# Saccharomyces cerevisiae YNL134C (Uncharacterized protein YNL134C)

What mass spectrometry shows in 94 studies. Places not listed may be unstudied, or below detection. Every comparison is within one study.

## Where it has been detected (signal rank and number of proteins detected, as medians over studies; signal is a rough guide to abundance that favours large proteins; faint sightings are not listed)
colonies [no. 140 of 2500 (1 study)]
cultured cells [no. 310 of 2800 (86 studies, middle half 200 to 500)]
meiotic cells [no. 380 of 2600 (1 study)]
yeast bread (Triticum aestivum with Saccharomyces cerevisiae) [no. 900 of 1400 (1 study)]

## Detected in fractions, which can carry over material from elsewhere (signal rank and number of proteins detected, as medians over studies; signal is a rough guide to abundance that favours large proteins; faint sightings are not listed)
cultured cells, soluble fraction [no. 220 of 2200 (4 studies, 100 to 280)]
cultured cells, monosome fraction F1 [no. 250 of 1000 (1 study)]
cultured cells, cytosol [no. 410 of 2600 (1 study)]
cultured cells, polysome fraction F2 (disomes) [no. 270 of 920 (1 study)]
cultured cells, vacuoles [no. 390 of 2000 (1 study)]
cultured cells, insoluble fraction [no. 850 of 3000 (2 studies, 720 to 970)]

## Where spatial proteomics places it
cytosol [yeast cells]

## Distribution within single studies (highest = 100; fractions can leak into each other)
fractions of cultured cells: whole 100, crude membranes 12, ER membranes, Rtn1 immunoisolation 4, carbonate-washed membranes 3
fractions of cultured cells: 30 kDa filter retentate 100, 50 kDa filter retentate 74, 100 kDa filter retentate 29
fractions of cultured cells: cytosol 100, 3,000 g pellet 23, 1,000 g pellet 21, 12,000 g pellet 20, down to 78,000 g pellet 3

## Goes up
whi2 deletion vs wild type [Saccharomyces cerevisiae P1 strain colonies grown 4 days on GMA medium]: 1.6× (n=3)
psr1 psr2 double deletion vs wild type [Saccharomyces cerevisiae P1 strain colonies grown 4 days on GMA medium]: 1.7× (n=3)
tunicamycin (4 h) vs untreated [wild-type Saccharomyces cerevisiae cells grown in SCD medium]: 3.9× (n=4)
tunicamycin (4 h) vs untreated, in rpn4 deletion cells [wild-type Saccharomyces cerevisiae cells grown in SCD medium]: 3.9× (n=4)
H2O2 (0.4 mM, 1 h) vs unstressed, wild-type strain [Saccharomyces cerevisiae wild-type BY4742 cells grown in SCD medium]: 2× (n=4)
H2O2 (0.4 mM, 1 h) vs unstressed, eIF4G2-only strain [Saccharomyces cerevisiae homogenic eIF4G2-only strain cells grown in SCD medium]: 1.8× (n=3)
desiccated and rehydrated soluble fraction vs total lysate [clarified lysate of Saccharomyces cerevisiae BY4742 cells from log-phase culture]: 2.3× (n=3)
8 mM DTT (2 h) vs untreated [whole-cell homogenate of Saccharomyces cerevisiae (strain SSY122) cells grown in SCD medium]: 2.5× (n=3)
2 ug/ml tunicamycin (3 h) vs untreated [whole-cell homogenate of Saccharomyces cerevisiae (strain SSY122) cells grown in SCD medium]: 2.6× (n=3)

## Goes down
tryptophan-lacking vs tryptophan-containing medium, both in hydroxyurea [ymr1∆ inp53∆ mutant Saccharomyces cerevisiae cells]: 1.8× (n=3)
Hsf1 depletion with Msn2/Msn4 deletion vs control strain, at 37 °C for 30 min [Saccharomyces cerevisiae anchor-away strain cells]: 2.1× (n=3)
2 h recovery vs YPE growth, wild type [Saccharomyces cerevisiae cells]: 1.7× (n=3)
rrp6 deletion vs wild type, both naive [Saccharomyces cerevisiae BY4741 rrp6 deletion cells vs Saccharomyces cerevisiae BY4741 wild-type cells]: 1.9× (n=4)
ethanol vs glucose as carbon source, wild type [Saccharomyces cerevisiae cells]: 1.8× (n=4)

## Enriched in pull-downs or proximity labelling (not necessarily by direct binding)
HA-PUB1 mutant N pull-down vs background control pull-down [anti-HA pull-downs from Saccharomyces cerevisiae cell lysates]: 4.9× (n=5)

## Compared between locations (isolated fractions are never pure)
Elo3-isolated ER membranes vs whole cell lysate [Saccharomyces cerevisiae cells expressing Elo3 bait grown in SCD complete medium]: 9.1× lower (n=3)
Rtn1-isolated ER membranes vs whole cell lysate [Saccharomyces cerevisiae cells expressing Rtn1 bait grown in SCD complete medium]: 9.3× lower (n=3)